DNAAF5 (Dynein axonemal assembly factor 5), Sus scrofa [F1RIY8]

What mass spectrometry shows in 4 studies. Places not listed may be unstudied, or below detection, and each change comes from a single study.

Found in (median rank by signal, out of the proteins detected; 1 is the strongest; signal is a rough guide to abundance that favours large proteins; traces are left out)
* pancreatic ductal organoids — rank 2700 of 8300 (1 study)
* longissimus dorsi muscle — rank 2200 of 5100 (1 study)
* pancreas — rank 4300 of 6900 (1 study)
* anterior pituitary cells — rank 4400 of 6400 (1 study)